**Sus scrofa LY75 (Lymphocyte antigen 75)**

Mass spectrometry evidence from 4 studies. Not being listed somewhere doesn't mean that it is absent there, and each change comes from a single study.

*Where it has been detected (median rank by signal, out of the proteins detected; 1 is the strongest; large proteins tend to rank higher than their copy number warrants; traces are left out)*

anterior pituitary cells: rank 1200 of 6400 (1 study)
jejunum: rank 1800 of 3500 (1 study)
duodenum: rank 2100 of 3500 (1 study)
lung: rank 2900 of 6100 (1 study)
pancreatic ductal organoids: rank 5700 of 8300 (1 study)

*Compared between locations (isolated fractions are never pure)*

gastrointestinal mucus of adult pig | jejunum vs proximal colon | 1.4× higher (n=3)